# Homo sapiens TUBGCP3 – Gamma-tubulin complex component 3 (entries 1 to 292 of 585)

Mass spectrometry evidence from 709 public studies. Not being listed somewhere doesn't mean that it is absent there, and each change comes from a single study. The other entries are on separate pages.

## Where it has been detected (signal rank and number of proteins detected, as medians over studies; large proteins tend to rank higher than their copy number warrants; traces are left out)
BJ-5ta cells: no. 300 of 6400 (1 study)
giant cell tumor of bone cells: no. 1000 of 7000 (1 study)
D283 Med cells: no. 1200 of 9600 (1 study)
HaCaT cells (Homo sapiens with Human alphaherpesvirus 1): no. 1000 of 6600 (1 study)
low-grade serous ovarian cancer cells: no. 770 of 3400 (1 study)
NALM-6 cells: no. 1300 of 8100 (1 study)
SK-MEL-239 cells: no. 970 of 4700 (1 study)
vertebra bone marrow: no. 1100 of 5400 (1 study)
HL-60 cells: no. 1100 of 5700 (3 studies, 560 to 1900)
Flp-In 293 cells: no. 1300 of 7700 (1 study)
1321N1 cells: no. 1600 of 11000 (1 study)
K029A cells: no. 1300 of 6600 (1 study)
SNU-C5 cells (Homo sapiens with Escherichia coli): no. 1500 of 9100 (1 study)
osteoblasts: no. 1400 of 7100 (1 study)
SaOS-2 cells: no. 1400 of 7000 (1 study)
pelvis bone marrow: no. 1300 of 5500 (1 study)
osteosarcoma cells: no. 1400 of 7100 (1 study)
OCI-Ly1 cells: no. 1500 of 7900 (1 study)
MDA-MB-231-LM2 cells: no. 1300 of 5600 (1 study)
TEX cells: no. 1500 of 6800 (1 study)
SK-BR-3 cells: no. 1400 of 5700 (2 studies, 1300 to 1400)
testis: no. 1400 of 5700 (1 study)
TIG-3 cells: no. 1500 of 6700 (1 study)
SNU-C5 cells: no. 1700 of 8000 (1 study)
U1 cells (Homo sapiens with Human immunodeficiency virus 1): no. 1600 of 6400 (1 study)
SKM-1 cells: no. 1600 of 6000 (1 study)
placenta barrier model: no. 1700 of 7000 (1 study)
MEL202 R625G-DEG cells: no. 1800 of 7900 (1 study)
Mono-Mac-6 cells: no. 1600 of 6000 (1 study)
hCMEC/D3 cells: no. 1500 of 5500 (2 studies, 1100 to 1900)
LM2 cells: no. 1800 of 7400 (1 study)
Flp-In T-REx 293 cells: no. 1900 of 8300 (1 study)
MM6 cells: no. 1600 of 5900 (1 study)
HT-1080 cells: no. 1900 of 8200 (3 studies, 1800 to 2600)
germinal vesicle oocytes: no. 1600 of 6000 (1 study)
HT-29 cells: no. 1900 of 8300 (4 studies, 730 to 2900)
IGROV1 cells: no. 1500 of 5200 (1 study)
SW1463 cells: no. 2000 of 8600 (1 study)
KCNR cells: no. 2000 of 8700 (1 study)
prostate tumor orthograft (Homo sapiens with Mus musculus): no. 1200 of 3000 (1 study)
LS180 cells: no. 2300 of 11000 (1 study)
RCC4 cells: no. 1800 of 6300 (1 study)
iPSC-derived neuronal cells: no. 1900 of 7600 (1 study)
ML-2 cells: no. 1700 of 5800 (1 study)
MDA-MB-468 cells: no. 1800 of 6200 (4 studies, 1300 to 2300)
2-cell embryo: no. 1800 of 6100 (1 study)
HLE-B3 cells: no. 1500 of 4600 (1 study)
Mast97 cells: no. 2100 of 8700 (1 study)
RC-K8 cells: no. 2000 of 7800 (1 study)
MOLM-13 cells: no. 1600 of 4800 (4 studies, 1100 to 2800)
liver sinusoidal endothelial cells: no. 1900 of 6800 (1 study)
bone marrow mesenchymal stem cells: no. 1700 of 5500 (2 studies, 1400 to 2000)
glioma stem cells: no. 2100 of 8500 (2 studies, 2100 to 2200)
Panc 10.05 cells: no. 1700 of 5500 (1 study)
cervical squamous cell carcinoma cells: no. 1800 of 6300 (1 study)
SNU-387 cells: no. 1800 of 6300 (2 studies, 900 to 2800)
JJN-3 cells: no. 2100 of 8400 (1 study)
NCI-H1568 cells: no. 2000 of 7200 (1 study)
HaCaT cells: no. 2100 of 8400 (3 studies, 1100 to 3300)
iPSC-derived neural cells: no. 2100 of 8300 (1 study)
PLB-985 cells: no. 1800 of 5900 (1 study)
TT cells: no. 2100 of 8100 (1 study)
KM12L4a cells: no. 1800 of 5600 (1 study)
OECM-1 cells: no. 1900 of 6700 (1 study)
bone marrow reticulocytes: no. 1000 of 1700 (1 study)
THP-1 macrophages (Homo sapiens with Vaccinia virus): no. 2000 of 7200 (1 study)
fibroblasts (Homo sapiens with Murine respirovirus): no. 2100 of 7300 (1 study)
cultured breast cell line: no. 2000 of 6900 (1 study)
NB1 cells: no. 2200 of 8300 (2 studies, 1900 to 2600)
GSC456 glioblastoma stem cells: no. 2000 of 7000 (1 study)
SW1990 cells: no. 2000 of 7000 (1 study)
HFFF-TERT fibroblasts (Homo sapiens with human cytomegalovirus): no. 1900 of 5800 (1 study)
PL-21 cells: no. 1900 of 5700 (1 study)
KBM-7 cells: no. 2100 of 7500 (1 study)
BxPC-3 cells: no. 1400 of 3400 (2 studies, 1400 to 1500)
heart: no. 1300 of 2800 (1 study)
MOLT-4 cells: no. 1900 of 5600 (2 studies, 1800 to 2000)
SIG-M5 cells: no. 1900 of 5800 (1 study)
AsPC-1 cells: no. 2100 of 6700 (1 study)
intestine: no. 1300 of 2600 (1 study)
medulloblastoma: no. 2200 of 7700 (2 studies, 2100 to 2300)
JHOC-5 cells: no. 2100 of 6900 (2 studies, 1600 to 2600)
RPTEC/TERT1 cells: no. 1600 of 4000 (1 study)
OVCAR-8 cells: no. 2000 of 6300 (2 studies, 1700 to 2400)
RS4;11 cells: no. 1900 of 5800 (1 study)
colorectal cancer organoids: no. 2000 of 6300 (2 studies, 1400 to 2600)
medulloblastoma tumor: no. 2300 of 8300 (1 study)
iPSC-derived microglia: no. 2100 of 6700 (2 studies, 1500 to 2700)
BEAS-2B cells: no. 1700 of 4400 (2 studies, 400 to 3000)
ES-2 cells: no. 1800 of 4800 (1 study)
OCI-AML5 cells: no. 2000 of 5900 (1 study)
KM12 cells: no. 2100 of 6700 (1 study)
OE33 cells: no. 1900 of 5500 (1 study)
DKFZ-BT66 cells: no. 2000 of 5700 (1 study)
HEK293 Flp-In cells: no. 2400 of 8400 (1 study)
MAST109 cells: no. 2500 of 8700 (1 study)
cultured cancer cells: no. 2400 of 8300 (1 study)
lymphoma cell lines: no. 2500 of 9100 (1 study)
KG-1 cells: no. 2100 of 6000 (1 study)
ME-1 cells: no. 2000 of 5800 (1 study)
SET-2 cells: no. 2000 of 5900 (1 study)
SH-SY5Y cells: no. 2300 of 7500 (12 studies, middle half 2100 to 2700)
OVSAHO cells: no. 1900 of 5000 (1 study)
urothelial cells: no. 2300 of 7500 (1 study)
Huh7 cells (Homo sapiens with MERS coronavirus): no. 2200 of 6900 (1 study)
A673 cells: no. 2100 of 5900 (2 studies, 1700 to 2500)
U937 cells: no. 2100 of 5800 (5 studies, 1500 to 2400)
hTERT RPE-1 cells: no. 2300 of 7100 (3 studies, 1600 to 3300)
urothelial cells (Homo sapiens with BK polyomavirus): no. 2400 of 7500 (1 study)
cardiac organoids: no. 2200 of 6600 (1 study)
mesenchymal stem cells: no. 2300 of 6900 (2 studies, 1800 to 2800)
neutrophils: no. 1500 of 3000 (3 studies, 1500 to 3200)
DKFZ-BT40 cells: no. 2100 of 5600 (1 study)
NB4 cells: no. 1900 of 4900 (2 studies, 1600 to 2200)
EOL-1 cells: no. 2100 of 5900 (1 study)
OCI-AML3 cells: no. 1800 of 4300 (3 studies, 1500 to 2300)
CD8+ CAR-T cells: no. 2200 of 6400 (1 study)
MV4-11 cells: no. 2200 of 6300 (6 studies, 1900 to 3100)
NIH:OVCAR-3 cells: no. 2000 of 4900 (1 study)
Ewing sarcoma cells: no. 2400 of 7300 (1 study)
HAP1 cells: no. 2400 of 7100 (10 studies, middle half 2000 to 2900)
THP-1 cells: no. 2100 of 5500 (14 studies, middle half 1800 to 2500)
skull bone marrow: no. 1900 of 4300 (1 study)
anterior lens capsule: no. 2100 of 5500 (1 study)
U-87 MG cells: no. 2500 of 7900 (2 studies, 2200 to 2900)
heart left ventricle: no. 2300 of 6800 (2 studies, 1300 to 3400)
UM-UC-3 cells: no. 2100 of 5200 (1 study)
GAMG cells: no. 2400 of 7000 (2 studies, 2200 to 2600)
RKO cells: no. 2400 of 7000 (5 studies, 2100 to 2800)
U2OS cells: no. 2300 of 6500 (14 studies, middle half 1800 to 2900)
lentoid bodies: no. 2700 of 8700 (1 study)
renal proximal tubular epithelial cells (Homo sapiens with BK polyomavirus): no. 2500 of 7500 (1 study)
KG-1a cells: no. 2200 of 6000 (1 study)
SQ20B cells: no. 1700 of 3200 (1 study)
hESC-derived organoids: no. 2500 of 7200 (1 study)
HEK293 cells: no. 2500 of 7100 (32 studies, middle half 1800 to 3100)
LS1034 cells: no. 2600 of 7900 (1 study)
SK-MEL-28 cells: no. 3100 of 11000 (1 study)
Ishikawa cells: no. 2400 of 6800 (1 study)
oocytes: no. 1300 of 1900 (1 study)
cultured adipocytes: no. 2300 of 6000 (1 study)
A375 cells: no. 2300 of 6000 (12 studies, middle half 1700 to 2700)
B cells: no. 2100 of 4900 (2 studies, 1700 to 2400)
1BR3-hTERT cells: no. 2500 of 7400 (1 study)
SEM cells: no. 2700 of 8100 (1 study)
cortical organoids: no. 2100 of 4800 (3 studies, 1900 to 3700)
Burkitt lymphoma tumor: no. 2100 of 4900 (1 study)
blood platelets: no. 1800 of 3700 (2 studies, 1700 to 1900)
melanoma: no. 2600 of 7400 (2 studies, 2100 to 3000)
peripheral blood mononuclear cells: no. 2300 of 6100 (4 studies, 1900 to 3700)
CD34+ hematopoietic stem/progenitor cells: no. 2500 of 7000 (1 study)
renal proximal tubular epithelial cells: no. 2600 of 7500 (1 study)
MD55A3 cells: no. 2600 of 7700 (1 study)
SCC61 cells: no. 1700 of 3300 (1 study)
UT-7 cells: no. 2300 of 5900 (1 study)
gastric cancer cell lines: no. 2600 of 7500 (1 study)
22Rv1 cells: no. 2300 of 6000 (5 studies, 1700 to 2700)
MM.1S cells: no. 2400 of 6400 (6 studies, 1800 to 4300)
pericytes: no. 2500 of 6500 (1 study)
ovarian clear cell carcinoma cells: no. 2400 of 6100 (1 study)
RT-112 cells: no. 1500 of 2600 (1 study)
Kasumi-1 cells: no. 2000 of 4500 (3 studies, 1700 to 2500)
HCT-15 cells: no. 2200 of 5400 (1 study)
Jurkat cells: no. 2500 of 6700 (12 studies, middle half 2100 to 2900)
OCI-AML2 cells: no. 2200 of 5200 (2 studies, 1700 to 2800)
BT-549 cells: no. 2400 of 5900 (4 studies, 1800 to 3200)
cancer cell lines: no. 2600 of 6900 (2 studies, 1900 to 3300)
IMR-90 cells: no. 2700 of 7500 (1 study)
kidney tubulointerstitium: no. 2600 of 6800 (1 study)
SK-OV-3 cells: no. 2200 of 4900 (2 studies, 1800 to 2500)
THP-1 cells (Homo sapiens with Semliki Forest virus): no. 2200 of 4900 (1 study)
Ramos cells: no. 2500 of 6600 (3 studies, 2400 to 2600)
peripheral blood leukemia cells: no. 2300 of 5600 (3 studies, 2300 to 2400)
HEL92.1.7 cells: no. 2400 of 5800 (1 study)
MCF10A cells: no. 2600 of 6800 (6 studies, 1400 to 4400)
ARPE-19 cells: no. 2900 of 8300 (1 study)
mesangial cells: no. 2600 of 6800 (1 study)
Caco-2 cells: no. 2600 of 6800 (3 studies, 1300 to 4000)
peripheral blood AML blasts: no. 2300 of 5500 (1 study)
T24 cells: no. 2400 of 5700 (3 studies, 2100 to 3300)
HFFF2 cells (Homo sapiens with Human betaherpesvirus 5): no. 2600 of 6800 (1 study)
HFFF2 cells: no. 2600 of 6700 (1 study)
iPSC-derived retinal pigment epithelium: no. 2800 of 7600 (1 study)
MDA-MB-231 cells: no. 2400 of 5700 (21 studies, middle half 2000 to 2700)
cerebral organoids: no. 2700 of 7200 (4 studies, 1700 to 2900)
intestinal epithelial cell monolayers: no. 2400 of 5500 (1 study)
LS174T cells: no. 2500 of 6000 (1 study)
NT2-D1 cells: no. 2200 of 4800 (1 study)
A-498 cells: no. 2800 of 7400 (1 study)
cancer-associated fibroblasts: no. 2700 of 6700 (2 studies, 2100 to 3200)
foreskin fibroblasts: no. 2800 of 7200 (1 study)
NCI-H929 cells: no. 3000 of 8500 (1 study)
SW620 cells: no. 2700 of 6700 (4 studies, 2500 to 3100)
low-density neutrophils: no. 1900 of 3200 (1 study)
PSN1 cells: no. 3100 of 8900 (1 study)
brain microvascular endothelial cells: no. 2300 of 5100 (4 studies, 2200 to 2800)
MKL-1 cells (Homo sapiens with Merkel cell polyomavirus): no. 2100 of 3900 (1 study)
KURAMOCHI cells: no. 2400 of 5100 (1 study)
frontal lobe: no. 1800 of 2900 (1 study)
iPSC-derived neurons: no. 3000 of 8100 (3 studies, 1600 to 4200)
dermal microvascular endothelial cells: no. 2700 of 6700 (2 studies, 2100 to 3300)
embryoid bodies: no. 2800 of 7200 (1 study)
platelets: no. 2000 of 3500 (4 studies, 1700 to 2400)
SD-1 cells: no. 2500 of 5700 (1 study)
tumor pericytes: no. 2500 of 5600 (1 study)
HMy2.C1R cells: no. 2900 of 7700 (1 study)
mobilized peripheral blood CD34+ cells: no. 3100 of 8300 (1 study)
CD4+ CAR-T cells: no. 2400 of 5100 (1 study)
KARPAS-45 cells: no. 2000 of 3400 (1 study)
T cells: no. 2400 of 5100 (3 studies, 2400 to 2600)
skin: no. 2500 of 5200 (1 study)
hepatic stellate cells: no. 2700 of 6400 (1 study)
JeKo-1 cells: no. 2500 of 5500 (1 study)
prefrontal cortex: no. 3200 of 8500 (1 study)
lung: no. 3200 of 8800 (3 studies, 2400 to 4300)
Huh7 cells: no. 3000 of 7600 (7 studies, 2400 to 4300)
HEK293T cells: no. 2700 of 6300 (28 studies, middle half 2400 to 3400)
neuroblastoma cells: no. 2100 of 3800 (1 study)
prostate cancer organoids: no. 2900 of 7100 (1 study)
iPSC-derived podocytes: no. 2000 of 3400 (1 study)
iPSC-derived cardiac cells: no. 2900 of 6800 (1 study)
SW480 cells: no. 3000 of 7400 (6 studies, 2400 to 3800)
LUHMES cells: no. 2400 of 4700 (2 studies, 2200 to 2600)
DLD-1 cells: no. 2800 of 6600 (5 studies, 1500 to 3300)
A1847 cells: no. 2300 of 4400 (1 study)
LOUCY cells: no. 2100 of 3600 (1 study)
Hep3B2.1-7 cells: no. 2800 of 6600 (1 study)
JSQ-3 cells: no. 2000 of 3300 (1 study)
microglia: no. 3000 of 7200 (1 study)
OE19 cells: no. 2000 of 3200 (1 study)
endothelial cells: no. 2300 of 4300 (1 study)
iPSC-derived myoblasts: no. 2700 of 5700 (1 study)
white matter: no. 2900 of 6900 (1 study)
adrenal gland: no. 2900 of 6900 (2 studies, 2200 to 3600)
MelJuSo cells: no. 2900 of 6700 (1 study)
THP-1 macrophages: no. 2600 of 5500 (6 studies, 2100 to 3800)
trophectoderm-like cells: no. 3300 of 8600 (1 study)
jejunal enteroids: no. 2900 of 6700 (1 study)
SUP-T1 cells: no. 2000 of 3100 (1 study)
bladder cancer cell lines: no. 2500 of 4900 (1 study)
SU.86.86 cells: no. 3200 of 7900 (1 study)
soleus muscle: no. 2700 of 5800 (1 study)
leukemic stem/progenitor cells: no. 3100 of 7800 (1 study)
pelvis: no. 2600 of 5400 (1 study)
luminal progenitor cells: no. 2700 of 5800 (1 study)
embryonic stem cells: no. 3200 of 8100 (4 studies, 2500 to 3500)
BE(2)-C cells: no. 2600 of 5400 (2 studies, 2400 to 2900)
breast tumor: no. 2400 of 4600 (3 studies, 2000 to 3000)
CHME3 cells: no. 2200 of 3800 (1 study)
AML blasts: no. 2700 of 5800 (2 studies, 2400 to 3000)
LPS141 cells: no. 2900 of 6600 (1 study)
SUM159PT cells: no. 2900 of 6400 (3 studies, 1400 to 3200)
HFFF-TERT fibroblasts: no. 3000 of 6900 (2 studies, 2400 to 3600)
neural stem cells: no. 3300 of 8400 (2 studies, 3100 to 3600)
MFM223 and MDA-MB-231 cells: no. 3000 of 6900 (1 study)
A549 cells (Homo sapiens with Influenza B virus): no. 2700 of 5300 (1 study)
NCI-H292 cells: no. 2800 of 6000 (1 study)
Ewing sarcoma xenograft tumors (Homo sapiens with Mus musculus): no. 2700 of 5600 (1 study)
SK-MEL-147 cells: no. 3300 of 8000 (1 study)
COR-L24 cells: no. 3400 of 8500 (1 study)
A549-ACE2 cells (Homo sapiens with Severe acute respiratory syndrome-related coronavirus): no. 2500 of 4800 (1 study)
enteroids: no. 2900 of 6300 (1 study)
A2780 cells: no. 3100 of 7300 (3 studies, 1800 to 3500)
T-REx-293 cells: no. 3100 of 7100 (2 studies, 1800 to 4300)
dermal lymphatic endothelial cells: no. 2500 of 4600 (1 study)
monocytes: no. 2300 of 3900 (1 study)
KM12SM cells: no. 3000 of 6700 (1 study)
CD4+ T cells: no. 3200 of 7700 (2 studies, 2600 to 3900)
skull: no. 2400 of 4200 (2 studies, 1700 to 3200)
P12-ICHIKAWA cells: no. 2100 of 3300 (1 study)
A375R cells: no. 2800 of 5600 (1 study)
LNCaP cells: no. 3000 of 6300 (5 studies, 2600 to 4100)
craniopharyngioma: no. 2700 of 5300 (1 study)
pericytes (Homo sapiens with Human immunodeficiency virus 1 with Severe acute respiratory syndrome coronavirus 2): no. 3000 of 6500 (1 study)
LX-2 cells: no. 3200 of 7300 (2 studies, 2800 to 3600)
LN-229 cells: no. 2000 of 2900 (1 study)
blood neutrophils: no. 2500 of 4500 (3 studies, 2100 to 2700)
head and neck squamous cell carcinoma tumor: no. 3600 of 9200 (1 study)
A549 cells (Homo sapiens with Influenza A virus): no. 3500 of 8600 (3 studies, 2700 to 4200)
U251 cells: no. 3100 of 6600 (2 studies, 2700 to 3400)
HFFF-TERT fibroblasts (Homo sapiens with Vaccinia virus): no. 3100 of 6900 (2 studies, 2500 to 3800)
lung microvascular endothelial cells: no. 2600 of 4600 (1 study)
induced pluripotent stem cells: no. 3300 of 7800 (11 studies, middle half 2700 to 4000)
thyroid gland: no. 2400 of 4000 (1 study)
MCF-7 cells: no. 3200 of 7400 (13 studies, middle half 3200 to 3800)
telencephalic organoids: no. 2900 of 5900 (1 study)
pancreatic stroma: no. 2800 of 5300 (1 study)
PNT1A cells: no. 2700 of 5300 (1 study)
AMO-1 cells: no. 2700 of 5300 (1 study)
glioblastoma cells: no. 3200 of 7200 (3 studies, 1900 to 3800)
kidney tubules: no. 2700 of 5000 (1 study)
A549-hACE2 cells (Homo sapiens with Severe acute respiratory syndrome coronavirus 2): no. 3100 of 6700 (1 study)